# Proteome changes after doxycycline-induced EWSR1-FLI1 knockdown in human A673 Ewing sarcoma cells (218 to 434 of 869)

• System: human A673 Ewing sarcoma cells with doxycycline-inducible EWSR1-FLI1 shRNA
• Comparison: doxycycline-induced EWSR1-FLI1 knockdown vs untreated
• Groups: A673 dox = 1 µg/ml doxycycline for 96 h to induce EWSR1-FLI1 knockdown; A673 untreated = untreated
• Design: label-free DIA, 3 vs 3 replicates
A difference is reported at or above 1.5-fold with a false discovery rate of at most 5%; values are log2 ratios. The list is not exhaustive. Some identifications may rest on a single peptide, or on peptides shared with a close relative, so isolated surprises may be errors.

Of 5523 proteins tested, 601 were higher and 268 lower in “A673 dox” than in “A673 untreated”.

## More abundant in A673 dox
gene_name,description,log2_ratio,same_direction_in,q
CNN2,Calponin-2,+1.3,3/3,0.0002
CRABP1,Cellular retinoic acid-binding protein 1,+1.3,3/3,0.0002
ANKS1A,Ankyrin repeat and SAM domain-containing protein 1A,+1.3,3/3,0.04
S100A10,Protein S100-A10,+1.3,3/3,3e-05
ADAM15,Disintegrin and metalloproteinase domain-containing protein 15,+1.3,3/3,0.0001
GBP2,Guanylate-binding protein 2,+1.3,3/3,3e-05
SRGAP1,SLIT-ROBO Rho GTPase-activating protein 1,+1.3,3/3,0.0006
JPT2,Jupiter microtubule associated homolog 2,+1.3,3/3,0.0007
RBMS1,"RNA-binding motif, single-stranded-interacting protein 1",+1.3,3/3,0.0001
DCLK1,Serine/threonine-protein kinase DCLK1,+1.3,3/3,0.002
GPX1,Glutathione peroxidase 1,+1.3,3/3,0.003
GBE1,"1,4-alpha-glucan-branching enzyme",+1.3,3/3,0.0004
RIPK2,Receptor-interacting serine/threonine-protein kinase 2,+1.3,3/3,0.002
CCN1,CCN family member 1,+1.3,3/3,0.02
LOX,Protein-lysine 6-oxidase,+1.3,3/3,0.0003
EHD3,EH domain-containing protein 3,+1.3,3/3,0.0002
TXN,Thioredoxin,+1.3,3/3,0.004
CES4A,Carboxylesterase 4A,+1.3,3/3,0.007
SEC24D,Protein transport protein Sec24D,+1.3,3/3,3e-05
ARHGAP31,Rho GTPase-activating protein 31,+1.3,3/3,0.0008
SHROOM2,Protein Shroom2,+1.3,3/3,0.0005
PCDH7,Protocadherin-7,+1.3,3/3,0.0001
OFD1,Centriole and centriolar satellite protein OFD1,+1.3,3/3,0.001
CRIP1,Cysteine-rich protein 1,+1.3,3/3,0.003
TYRP1,"5,6-dihydroxyindole-2-carboxylic acid oxidase",+1.3,3/3,0.03
SDF4,45 kDa calcium-binding protein,+1.3,3/3,0.0003
CAST,Calpastatin,+1.3,3/3,0.0002
MYH2,Myosin-2,+1.3,3/3,0.0002
ITM2B,Integral membrane protein 2B,+1.3,3/3,0.004
NUB1,NEDD8 ultimate buster 1,+1.3,3/3,0.001
FKBP9,Peptidyl-prolyl cis-trans isomerase FKBP9,+1.3,3/3,6e-05
SERPINH1,Serpin H1,+1.3,3/3,4e-05
IRF9,Interferon regulatory factor 9,+1.3,3/3,0.001
TNFAIP8,Tumor necrosis factor alpha-induced protein 8,+1.3,3/3,0.0009
UGDH,UDP-glucose 6-dehydrogenase,+1.2,3/3,3e-05
WWTR1,WW domain-containing transcription regulator protein 1,+1.2,3/3,0.002
ELP3,Elongator complex protein 3,+1.2,3/3,0.04
GNAS,Guanine nucleotide-binding protein G(s) subunit alpha isoforms XLas,+1.2,3/3,0.0002
SLC9B2,Sodium/hydrogen exchanger 9B2,+1.2,3/3,0.006
COL21A1,Collagen alpha-1(XXI) chain,+1.2,3/3,0.0006
LMCD1,LIM and cysteine-rich domains protein 1,+1.2,3/3,0.0001
LGALS1,Galectin-1,+1.2,3/3,0.002
ANXA1,Annexin A1,+1.2,3/3,3e-05
EMILIN2,EMILIN-2,+1.2,3/3,0.003
LGMN,Legumain,+1.2,3/3,9e-05
MEST,Mesoderm-specific transcript homolog protein,+1.2,3/3,0.0006
OSBPL5,Oxysterol-binding protein-related protein 5,+1.2,3/3,0.0005
PCYOX1L,Prenylcysteine oxidase 1-like,+1.2,3/3,0.002
ZNF280C,Zinc finger protein 280C,+1.2,3/3,0.001
BAG3,BAG family molecular chaperone regulator 3,+1.2,3/3,0.0002
PRNP,Major prion protein,+1.2,3/3,0.0002
FHL2,Four and a half LIM domains protein 2,+1.2,3/3,0.02
DSTN,Destrin,+1.2,3/3,9e-05
ATP2B3,Plasma membrane calcium-transporting ATPase 3,+1.2,3/3,0.0008
ATP2B1,Plasma membrane calcium-transporting ATPase 1,+1.2,3/3,5e-05
MLYCD,"Malonyl-CoA decarboxylase, mitochondrial",+1.2,3/3,0.02
TPD52L2,Tumor protein D54,+1.2,3/3,0.0003
COL1A2,Collagen alpha-2(I) chain,+1.2,3/3,0.0002
FBLN1,Fibulin-1,+1.2,3/3,9e-05
G6PD,Glucose-6-phosphate 1-dehydrogenase,+1.2,3/3,4e-05
DPYSL3,Dihydropyrimidinase-related protein 3,+1.2,3/3,0.0001
DDAH1,"N(G),N(G)-dimethylarginine dimethylaminohydrolase 1",+1.2,3/3,0.0002
PAWR,PRKC apoptosis WT1 regulator protein,+1.2,3/3,0.001
PSMD9,26S proteasome non-ATPase regulatory subunit 9,+1.2,3/3,0.0001
TST,Thiosulfate sulfurtransferase,+1.2,3/3,0.0005
HMGA1,High mobility group protein HMG-I/HMG-Y,+1.2,3/3,0.0008
TRAPPC9,Trafficking protein particle complex subunit 9,+1.2,3/3,0.0004
CCN2,CCN family member 2,+1.2,3/3,0.002
TXNDC5,Thioredoxin domain-containing protein 5,+1.2,3/3,0.0001
CD63,CD63 antigen,+1.2,3/3,0.002
ANXA4,Annexin A4,+1.2,3/3,0.0002
NPR3,Atrial natriuretic peptide receptor 3,+1.2,3/3,0.004
NIBAN2,Protein Niban 2,+1.2,3/3,9e-05
CDV3,Protein CDV3 homolog,+1.2,3/3,0.001
AHNAK,Neuroblast differentiation-associated protein AHNAK,+1.2,3/3,3e-05
CRELD2,Protein disulfide isomerase CRELD2,+1.2,3/3,0.002
SUMF1,Formylglycine-generating enzyme,+1.1,3/3,0.002
PTGS1,Prostaglandin G/H synthase 1,+1.1,3/3,0.001
SMAD2,Mothers against decapentaplegic homolog 2,+1.1,3/3,0.0003
MAN1B1,"Endoplasmic reticulum mannosyl-oligosaccharide 1,2-alpha-mannosidase",+1.1,3/3,7e-05
RCN3,Reticulocalbin-3,+1.1,3/3,0.001
LRP1,Prolow-density lipoprotein receptor-related protein 1,+1.1,3/3,9e-05
PPIB,Peptidyl-prolyl cis-trans isomerase B,+1.1,3/3,0.0001
NCOR2,Nuclear receptor corepressor 2,+1.1,3/3,0.006
NPC2,NPC intracellular cholesterol transporter 2,+1.1,3/3,0.003
ATP5F1D,"ATP synthase F(1) complex subunit delta, mitochondrial",+1.1,3/3,0.009
ZKSCAN8,Zinc finger protein with KRAB and SCAN domains 8,+1.1,3/3,0.002
CUEDC2,CUE domain-containing protein 2,+1.1,3/3,0.005
GGT7,Glutathione hydrolase 7,+1.1,3/3,0.001
TAF5,Transcription initiation factor TFIID subunit 5,+1.1,3/3,0.0003
INA,Alpha-internexin,+1.1,3/3,0.001
LSM8,U6 snRNA-associated Sm-like protein LSm8,+1.1,3/3,0.02
TTYH3,Protein tweety homolog 3,+1.1,3/3,0.0003
AKR1C3,Aldo-keto reductase family 1 member C3,+1.1,3/3,0.0002
FUCA1,Tissue alpha-L-fucosidase,+1.1,3/3,0.0002
CTTN,Src substrate cortactin,+1.1,3/3,0.0002
GSN,Gelsolin,+1.1,3/3,0.0001
PRCP,Lysosomal Pro-X carboxypeptidase,+1.1,3/3,0.0003
FKBP10,Peptidyl-prolyl cis-trans isomerase FKBP10,+1.1,3/3,7e-05
TXNRD1,"Thioredoxin reductase 1, cytoplasmic",+1.1,3/3,4e-05
CRIP2,Cysteine-rich protein 2,+1.1,3/3,0.0006
SLC2A3,"Solute carrier family 2, facilitated glucose transporter member 3",+1.1,3/3,0.05
CDH2,Cadherin-2,+1.1,3/3,0.0001
SIAE,Sialate O-acetylesterase,+1.1,3/3,0.0002
PPP1R18,Phostensin,+1.1,3/3,0.0003
RBM3,RNA-binding protein 3,+1.1,3/3,0.0003
ANXA2,Annexin A2,+1.1,3/3,8e-05
NIN,Ninein,+1.1,3/3,0.003

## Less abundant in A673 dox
symbol,protein_name,log2_ratio,same_direction_in,q
BRD7,Bromodomain-containing protein 7,-0.9,3/3,0.02
NCAPH,Condensin complex subunit 2,-0.9,3/3,0.0001
DNAJC9,DnaJ homolog subfamily C member 9,-0.9,3/3,0.0002
GTF3A,Transcription factor IIIA,-0.9,3/3,0.005
BDH1,"D-beta-hydroxybutyrate dehydrogenase, mitochondrial",-0.9,3/3,0.0007
GSTM1,Glutathione S-transferase Mu 1,-0.9,3/3,0.0006
ATP11C,Phospholipid-transporting ATPase IG,-0.9,3/3,0.0004
AP4B1,AP-4 complex subunit beta-1,-0.9,3/3,0.003
SMC2,Structural maintenance of chromosomes protein 2,-0.9,3/3,6e-05
CDK2,Cyclin-dependent kinase 2,-0.9,3/3,0.0002
MCM6,DNA replication licensing factor MCM6,-0.9,3/3,4e-05
TUT1,Speckle targeted PIP5K1A-regulated poly(A) polymerase,-0.9,3/3,0.002
SLC7A5,Large neutral amino acids transporter small subunit 1,-0.9,3/3,0.0008
OLFML3,Olfactomedin-like protein 3,-0.9,3/3,0.0006
NCAPG,Condensin complex subunit 3,-0.9,3/3,0.0002
POLE3,DNA polymerase epsilon subunit 3,-0.9,3/3,0.0009
CEBPB,CCAAT/enhancer-binding protein beta,-0.9,3/3,0.0005
DNMT1,DNA (cytosine-5)-methyltransferase 1,-0.9,3/3,0.0008
CAB39,Calcium-binding protein 39,-0.9,3/3,0.0005
LIG1,DNA ligase 1,-0.9,3/3,0.0001
CHORDC1,Cysteine and histidine-rich domain-containing protein 1,-0.8,3/3,0.0002
DMAC1,Distal membrane-arm assembly complex protein 1,-0.8,3/3,0.0007
KPNA2,Importin subunit alpha-1,-0.8,3/3,0.0005
CIP2A,Protein CIP2A,-0.8,3/3,0.0006
RIDA,2-iminobutanoate/2-iminopropanoate deaminase,-0.8,3/3,0.003
SEPTIN4,Septin-4,-0.8,3/3,0.01
TOP3B,DNA topoisomerase 3-beta-1,-0.8,3/3,0.003
FADS1,Acyl-CoA (8-3)-desaturase,-0.8,3/3,0.0001
TSR1,Pre-rRNA-processing protein TSR1 homolog,-0.8,3/3,0.0005
SFXN4,Sideroflexin-4,-0.8,3/3,0.001
COX15,Heme A synthase COX15,-0.8,3/3,0.004
DLG2,Disks large homolog 2,-0.8,3/3,0.0002
SAAL1,Protein SAAL1,-0.8,3/3,0.0009
KDM1A,Lysine-specific histone demethylase 1A,-0.8,3/3,0.003
TTK,Dual specificity protein kinase TTK,-0.8,3/3,0.04
MCM3,DNA replication licensing factor MCM3,-0.8,3/3,6e-05
SGF29,SAGA-associated factor 29,-0.8,3/3,0.005
MT-CO3,Cytochrome c oxidase subunit 3,-0.8,3/3,0.003
MPHOSPH6,M-phase phosphoprotein 6,-0.8,3/3,0.006
CAVIN1,Caveolae-associated protein 1,-0.8,3/3,9e-05
TBC1D15,TBC1 domain family member 15,-0.8,3/3,8e-05
CTDSPL2,CTD small phosphatase-like protein 2,-0.8,3/3,0.006
HOOK1,Protein Hook homolog 1,-0.8,3/3,0.002
KNTC1,Kinetochore-associated protein 1,-0.8,3/3,0.0006
NCAPG2,Condensin-2 complex subunit G2,-0.8,3/3,0.001
AFF4,AF4/FMR2 family member 4,-0.8,3/3,0.02
VRK1,Serine/threonine-protein kinase VRK1,-0.8,3/3,0.003
PALS1,Protein PALS1,-0.8,3/3,0.0006
AP1S3,AP-1 complex subunit sigma-3,-0.8,3/3,0.01
DAPK1,Death-associated protein kinase 1,-0.8,3/3,0.0005
ADO,2-aminoethanethiol dioxygenase,-0.8,3/3,0.0004
MORF4L1,Mortality factor 4-like protein 1,-0.8,3/3,0.002
HAUS3,HAUS augmin-like complex subunit 3,-0.8,3/3,0.04
MCM5,DNA replication licensing factor MCM5,-0.8,3/3,6e-05
WDHD1,WD repeat and HMG-box DNA-binding protein 1,-0.8,3/3,0.0002
IL1RAP,Interleukin-1 receptor accessory protein,-0.8,3/3,0.002
MAPKAPK2,MAP kinase-activated protein kinase 2,-0.8,3/3,0.002
RPF1,Ribosome production factor 1,-0.7,3/3,0.008
BLOC1S6,Biogenesis of lysosome-related organelles complex 1 subunit 6,-0.7,3/3,0.005
BYSL,Bystin,-0.7,3/3,0.001
PCNA,Proliferating cell nuclear antigen,-0.7,3/3,0.0003
QSOX2,Sulfhydryl oxidase 2,-0.7,3/3,0.0005
NCAPH2,Condensin-2 complex subunit H2,-0.7,3/3,0.006
LYRM7,Complex III assembly factor LYRM7,-0.7,3/3,0.01
LTV1,Protein LTV1 homolog,-0.7,3/3,0.007
FLVCR1,Choline/ethanolamine transporter FLVCR1,-0.7,3/3,0.04
NAB2,NGFI-A-binding protein 2,-0.7,3/3,0.002
RICTOR,Rapamycin-insensitive companion of mTOR,-0.7,3/3,0.04
NDUFA4,Cytochrome c oxidase subunit NDUFA4,-0.7,3/3,0.0003
CAD,Multifunctional protein CAD,-0.7,3/3,8e-05
PALS2,Protein PALS2,-0.7,3/3,0.0008
FEN1,Flap endonuclease 1,-0.7,3/3,0.0004
FOXK2,Forkhead box protein K2,-0.7,3/3,0.003
TXN2,"Thioredoxin, mitochondrial",-0.7,3/3,0.004
UAP1,UDP-N-acetylhexosamine pyrophosphorylase,-0.7,3/3,8e-05
NGFR,Tumor necrosis factor receptor superfamily member 16,-0.7,3/3,0.005
NOVA2,RNA-binding protein Nova-2,-0.7,3/3,0.02
COX6C,Cytochrome c oxidase subunit 6C,-0.7,3/3,0.01
BAZ1A,Bromodomain adjacent to zinc finger domain protein 1A,-0.7,3/3,0.002
SULT1B1,Sulfotransferase 1B1,-0.7,3/3,0.007
STAT1,Signal transducer and activator of transcription 1-alpha/beta,-0.7,3/3,0.0002
CHUK,Inhibitor of nuclear factor kappa-B kinase subunit alpha,-0.7,3/3,0.005
POP1,Ribonucleases P/MRP protein subunit POP1,-0.7,3/3,0.0009
TOP3A,DNA topoisomerase 3-alpha,-0.7,3/3,0.009
CADPS2,Calcium-dependent secretion activator 2,-0.7,3/3,0.004
PHAX,Phosphorylated adapter RNA export protein,-0.7,3/3,0.003
PPP4R3B,Serine/threonine-protein phosphatase 4 regulatory subunit 3B,-0.7,3/3,0.003
UMPS,Uridine 5'-monophosphate synthase,-0.7,3/3,0.0001
ANLN,Anillin,-0.7,3/3,0.001
REEP6,Receptor expression-enhancing protein 6,-0.7,3/3,0.04
RRP15,RRP15-like protein,-0.7,3/3,0.01
MCM7,DNA replication licensing factor MCM7,-0.7,3/3,7e-05
PIAS2,E3 SUMO-protein ligase PIAS2,-0.7,3/3,0.02
FADS2,Acyl-CoA 6-desaturase,-0.7,3/3,0.002
CLUH,Clustered mitochondria protein homolog,-0.7,3/3,9e-05
LACTB2,Endoribonuclease LACTB2,-0.7,3/3,0.0005
CHD1,Chromodomain-helicase-DNA-binding protein 1,-0.7,3/3,0.02
ZNF593,Zinc finger protein 593,-0.7,3/3,0.006
SLC25A6,ADP/ATP translocase 3,-0.7,3/3,0.003
NTPCR,Cancer-related nucleoside-triphosphatase,-0.7,3/3,0.005
SYT6,Synaptotagmin-6,-0.7,3/3,0.01
LLPH,Protein LLP homolog,-0.7,3/3,0.007
SLC29A1,Equilibrative nucleoside transporter 1,-0.7,3/3,0.005
EXOSC8,Exosome complex component RRP43,-0.7,3/3,0.003
ARL6IP1,ADP-ribosylation factor-like protein 6-interacting protein 1,-0.7,3/3,0.002
SDE2,Splicing regulator SDE2,-0.7,3/3,0.009
RFC4,Replication factor C subunit 4,-0.7,3/3,0.0005
POLR3E,DNA-directed RNA polymerase III subunit RPC5,-0.7,3/3,0.01
HIRIP3,HIRA-interacting protein 3,-0.7,3/3,0.003